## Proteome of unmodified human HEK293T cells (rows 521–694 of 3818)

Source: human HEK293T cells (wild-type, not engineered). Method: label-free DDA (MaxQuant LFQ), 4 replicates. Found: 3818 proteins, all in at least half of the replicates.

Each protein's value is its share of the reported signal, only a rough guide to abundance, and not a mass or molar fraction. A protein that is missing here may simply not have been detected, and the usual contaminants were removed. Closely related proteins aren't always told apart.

| rank | gene name | name | abundance (ppm) |
| --- | --- | --- | --- |
| 521 | ALDH9A1 | 4-trimethylaminobutyraldehyde dehydrogenase | 380 |
| 522 | EIF2S1 | Eukaryotic translation initiation factor 2 subunit 1 | 380 |
| 523 | SRP9 | Signal recognition particle 9 kDa protein | 380 |
| 524 | GOT1 | Aspartate aminotransferase, cytoplasmic | 380 |
| 525 | RPS21 | Small ribosomal subunit protein eS21 | 380 |
| 526 | RNH1 | Ribonuclease inhibitor | 380 |
| 527 | UBE2N/UBE2NL | Ubiquitin-conjugating enzyme E2 N | 380 |
| 528 | SMARCC1 | SWI/SNF complex subunit SMARCC1 | 370 |
| 529 | API5 | Apoptosis inhibitor 5 | 370 |
| 530 | PSMC3 | 26S proteasome regulatory subunit 6A | 370 |
| 531 | TNPO1 | Transportin-1 | 370 |
| 532 | STOML2 | Stomatin-like protein 2, mitochondrial | 370 |
| 533 | HCFC1 | Host cell factor 1 | 370 |
| 534 | DUT | Deoxyuridine 5'-triphosphate nucleotidohydrolase, mitochondrial | 370 |
| 535 | SRP72 | Signal recognition particle subunit SRP72 | 370 |
| 536 | PSMD6 | 26S proteasome non-ATPase regulatory subunit 6 | 370 |
| 537 | MPST | 3-mercaptopyruvate sulfurtransferase | 370 |
| 538 | ATP2A2 | Sarcoplasmic/endoplasmic reticulum calcium ATPase 2 | 370 |
| 539 | ANP32E | Acidic leucine-rich nuclear phosphoprotein 32 family member E | 370 |
| 540 | RAB7A | Ras-related protein Rab-7a | 370 |
| 541 | VPS35 | Vacuolar protein sorting-associated protein 35 | 370 |
| 542 | DEK | Protein DEK | 370 |
| 543 | CBX5 | Chromobox protein homolog 5 | 360 |
| 544 | BSG | Basigin | 360 |
| 545 | GATD3 | Glutamine amidotransferase class 1 domain containing 3 | 360 |
| 546 | ACIN1 | Apoptotic chromatin condensation inducer in the nucleus | 360 |
| 547 | CHD4 | Chromodomain-helicase-DNA-binding protein 4 | 360 |
| 548 | SNRPB | Small nuclear ribonucleoprotein-associated proteins B and B' | 360 |
| 549 | FARSA | Phenylalanine--tRNA ligase alpha subunit | 360 |
| 550 | HMGN2 | Non-histone chromosomal protein HMG-17 | 360 |
| 551 | ALDH7A1 | Alpha-aminoadipic semialdehyde dehydrogenase | 350 |
| 552 | DDOST | Dolichyl-diphosphooligosaccharide--protein glycosyltransferase 48 kDa subunit | 350 |
| 553 | EIF3M | Eukaryotic translation initiation factor 3 subunit M | 350 |
| 554 | GLRX3 | Glutaredoxin-3 | 350 |
| 555 | RRM1 | Ribonucleoside-diphosphate reductase large subunit | 350 |
| 556 | CUL4B | Cullin-4B | 350 |
| 557 | PSMB2 | Proteasome subunit beta type-2 | 350 |
| 558 | ACTR3 | Actin-related protein 3 | 350 |
| 559 | VAT1 | Synaptic vesicle membrane protein VAT-1 homolog | 350 |
| 560 | LMNB2 | Lamin-B2 | 350 |
| 561 | TSN | Translin | 350 |
| 562 | HYOU1 | Hypoxia up-regulated protein 1 | 350 |
| 563 | PRMT5 | Protein arginine N-methyltransferase 5 | 350 |
| 564 | NUTF2 | Nuclear transport factor 2 | 350 |
| 565 | DAZAP1 | DAZ-associated protein 1 | 340 |
| 566 | SNRNP40 | U5 small nuclear ribonucleoprotein 40 kDa protein | 340 |
| 567 | ERP29 | Endoplasmic reticulum resident protein 29 | 340 |
| 568 | SRP14 | Signal recognition particle 14 kDa protein | 340 |
| 569 | SLC25A3 | Solute carrier family 25 member 3 | 340 |
| 570 | FH | Fumarate hydratase, mitochondrial | 340 |
| 571 | PSMD10 | 26S proteasome non-ATPase regulatory subunit 10 | 340 |
| 572 | DDX6 | Probable ATP-dependent RNA helicase DDX6 | 340 |
| 573 | ADSL | Adenylosuccinate lyase | 340 |
| 574 | MYL12A/MYL12B/MYL9 | Myosin regulatory light chain 12A | 340 |
| 575 | MARCKSL1 | MARCKS-related protein | 340 |
| 576 | SNRPA1 | U2 small nuclear ribonucleoprotein A' | 330 |
| 577 | GDI1 | Rab GDP dissociation inhibitor alpha | 330 |
| 578 | IDH3A | Isocitrate dehydrogenase [NAD] subunit alpha, mitochondrial | 330 |
| 579 | PSMA2 | Proteasome subunit alpha type-2 | 330 |
| 580 | ARCN1 | Coatomer subunit delta | 330 |
| 581 | DCTPP1 | dCTP pyrophosphatase 1 | 330 |
| 582 | HNRNPUL2 | Heterogeneous nuclear ribonucleoprotein U-like protein 2 | 330 |
| 583 | CAPZB | F-actin-capping protein subunit beta | 330 |
| 584 | MPI | Mannose-6-phosphate isomerase | 330 |
| 585 | PAFAH1B2 | Platelet-activating factor acetylhydrolase IB subunit alpha2 | 330 |
| 586 | UBE2I | SUMO-conjugating enzyme UBC9 | 330 |
| 587 | RPL34 | Large ribosomal subunit protein eL34 | 330 |
| 588 | MAT2A | S-adenosylmethionine synthase isoform type-2 | 330 |
| 589 | GPX1 | Glutathione peroxidase 1 | 330 |
| 590 | CYCS | Cytochrome c | 330 |
| 591 | TTLL12 | Tubulin--tyrosine ligase-like protein 12 | 320 |
| 592 | NANS | N-acetylneuraminate-9-phosphate synthase | 320 |
| 593 | SNRPE | Small nuclear ribonucleoprotein E | 320 |
| 594 | FAU | Ubiquitin-like FUBI-ribosomal protein eS30 fusion protein | 320 |
| 595 | PSIP1 | PC4 and SFRS1-interacting protein | 320 |
| 596 | DCTN1 | Dynactin subunit 1 | 320 |
| 597 | MTREX | Exosome RNA helicase MTR4 | 320 |
| 598 | RAB11B/RAB11A | Ras-related protein Rab-11B | 320 |
| 599 | NAXE | NAD(P)H-hydrate epimerase | 320 |
| 600 | CDKN2A | Cyclin-dependent kinase inhibitor 2A | 320 |
| 601 | DBN1 | Drebrin | 320 |
| 602 | PYCR1 | Pyrroline-5-carboxylate reductase 1, mitochondrial | 320 |
| 603 | YWHAH | 14-3-3 protein eta | 320 |
| 604 | RPS23 | Small ribosomal subunit protein uS12 | 320 |
| 605 | ELOB | Elongin-B | 320 |
| 606 | CLIC4 | Chloride intracellular channel protein 4 | 320 |
| 607 | DKC1 | H/ACA ribonucleoprotein complex subunit DKC1 | 320 |
| 608 | ATP5PO | ATP synthase peripheral stalk subunit OSCP, mitochondrial | 310 |
| 609 | CLTA | Clathrin light chain A | 310 |
| 610 | PITPNB | Phosphatidylinositol transfer protein beta isoform | 310 |
| 611 | NUDT21 | Cleavage and polyadenylation specificity factor subunit 5 | 310 |
| 612 | DCTN2 | Dynactin subunit 2 | 310 |
| 613 | NOP56 | Nucleolar protein 56 | 310 |
| 614 | LAP3 | Cytosol aminopeptidase | 310 |
| 615 | RANGAP1 | Ran GTPase-activating protein 1 | 310 |
| 616 | ADSS2 | Adenylosuccinate synthetase isozyme 2 | 310 |
| 617 | NUP93 | Nuclear pore complex protein Nup93 | 310 |
| 618 | RO60 | RNA-binding protein RO60 | 310 |
| 619 | IARS2 | Isoleucine--tRNA ligase, mitochondrial | 310 |
| 620 | VDAC3 | Non-selective voltage-gated ion channel VDAC3 | 310 |
| 621 | PFDN2 | Prefoldin subunit 2 | 310 |
| 622 | PPA2 | Inorganic pyrophosphatase 2, mitochondrial | 310 |
| 623 | SRM | Spermidine synthase | 310 |
| 624 | EIF3G | Eukaryotic translation initiation factor 3 subunit G | 310 |
| 625 | GLOD4 | Glyoxalase domain-containing protein 4 | 310 |
| 626 | KIF5B | Kinesin-1 heavy chain | 310 |
| 627 | MYBBP1A | Myb-binding protein 1A | 300 |
| 628 | HK1 | Hexokinase-1 | 300 |
| 629 | EIF3D | Eukaryotic translation initiation factor 3 subunit D | 300 |
| 630 | LRRC47 | Leucine-rich repeat-containing protein 47 | 300 |
| 631 | RAB1A | Ras-related protein Rab-1A | 300 |
| 632 | PPP2CA | Serine/threonine-protein phosphatase 2A catalytic subunit alpha isoform | 300 |
| 633 | SARNP | SAP domain-containing ribonucleoprotein | 300 |
| 634 | FABP5 | Fatty acid-binding protein 5 | 300 |
| 635 | ECHS1 | Enoyl-CoA hydratase, mitochondrial | 300 |
| 636 | PSMD4 | 26S proteasome non-ATPase regulatory subunit 4 | 300 |
| 637 | COX5A | Cytochrome c oxidase subunit 5A, mitochondrial | 300 |
| 638 | ADAR | Double-stranded RNA-specific adenosine deaminase | 300 |
| 639 | PCMT1 | Protein-L-isoaspartate(D-aspartate) O-methyltransferase | 290 |
| 640 | NSF | Vesicle-fusing ATPase | 290 |
| 641 | TUBA1A | Tubulin alpha-1A chain | 290 |
| 642 | BTF3 | Transcription factor BTF3 | 290 |
| 643 | EIF3E | Eukaryotic translation initiation factor 3 subunit E | 290 |
| 644 | DNM2 | Dynamin-2 | 290 |
| 645 | RPL36 | Large ribosomal subunit protein eL36 | 290 |
| 646 | KTN1 | Kinectin | 290 |
| 647 | CYB5R3 | NADH-cytochrome b5 reductase 3 | 290 |
| 648 | ELAVL1 | ELAV-like protein 1 | 290 |
| 649 | SNRPF | Small nuclear ribonucleoprotein F | 290 |
| 650 | GSTO1 | Glutathione S-transferase omega-1 | 290 |
| 651 | AP2B1 | AP-2 complex subunit beta | 290 |
| 652 | RPA3 | Replication protein A 14 kDa subunit | 280 |
| 653 | PSMC1 | 26S proteasome regulatory subunit 4 | 280 |
| 654 | GRHPR | Glyoxylate reductase/hydroxypyruvate reductase | 280 |
| 655 | SUB1 | Activated RNA polymerase II transcriptional coactivator p15 | 280 |
| 656 | FDPS | Farnesyl pyrophosphate synthase | 280 |
| 657 | RPL24 | Large ribosomal subunit protein eL24 | 280 |
| 658 | TCERG1 | Transcription elongation regulator 1 | 280 |
| 659 | CSNK2A1/CSNK2A3 | Casein kinase II subunit alpha | 280 |
| 660 | HTATSF1 | 17S U2 SnRNP complex component HTATSF1 | 280 |
| 661 | EIF5 | Eukaryotic translation initiation factor 5 | 280 |
| 662 | THOC3 | THO complex subunit 3 | 280 |
| 663 | RBM8A | RNA-binding protein 8A | 280 |
| 664 | USP5 | Ubiquitin carboxyl-terminal hydrolase 5 | 280 |
| 665 | IGF2BP3 | Insulin-like growth factor 2 mRNA-binding protein 3 | 270 |
| 666 | GRPEL1 | GrpE protein homolog 1, mitochondrial | 270 |
| 667 | HAT1 | Histone acetyltransferase type B catalytic subunit | 270 |
| 668 | SLC25A6 | ADP/ATP translocase 3 | 270 |
| 669 | RBM39 | RNA-binding protein 39 | 270 |
| 670 | RBM4 | RNA-binding protein 4 | 270 |
| 671 | ATXN10 | Ataxin-10 | 270 |
| 672 | PSMD13 | 26S proteasome non-ATPase regulatory subunit 13 | 270 |
| 673 | DYNLL1 | Dynein light chain 1, cytoplasmic | 270 |
| 674 | TARDBP | TAR DNA-binding protein 43 | 270 |
| 675 | PFKL | ATP-dependent 6-phosphofructokinase, liver type | 270 |
| 676 | RAD23B | UV excision repair protein RAD23 homolog B | 270 |
| 677 | SLC25A11 | Mitochondrial 2-oxoglutarate/malate carrier protein | 270 |
| 678 | MSH2 | DNA mismatch repair protein Msh2 | 270 |
| 679 | VARS1 | Valine--tRNA ligase | 270 |
| 680 | SFXN1 | Sideroflexin-1 | 270 |
| 681 | NSUN2 | RNA cytosine C(5)-methyltransferase NSUN2 | 270 |
| 682 | NARS1 | Asparagine--tRNA ligase, cytoplasmic | 270 |
| 683 | GOT2 | Aspartate aminotransferase, mitochondrial | 270 |
| 684 | DFFA | DNA fragmentation factor subunit alpha | 270 |
| 685 | PABPC4 | Polyadenylate-binding protein 4 | 270 |
| 686 | FKBP1A | Peptidyl-prolyl cis-trans isomerase FKBP1A | 270 |
| 687 | SF1 | Splicing factor 1 | 260 |
| 688 | EIF2S2 | Eukaryotic translation initiation factor 2 subunit 2 | 260 |
| 689 | PSMB6 | Proteasome subunit beta type-6 | 260 |
| 690 | AIMP1 | Aminoacyl tRNA synthase complex-interacting multifunctional protein 1 | 260 |
| 691 | ATP5IF1 | ATPase inhibitor, mitochondrial | 260 |
| 692 | FAM50A | Protein FAM50A | 260 |
| 693 | RAD50 | DNA repair protein RAD50 | 260 |
| 694 | ANXA11 | Annexin A11 | 260 |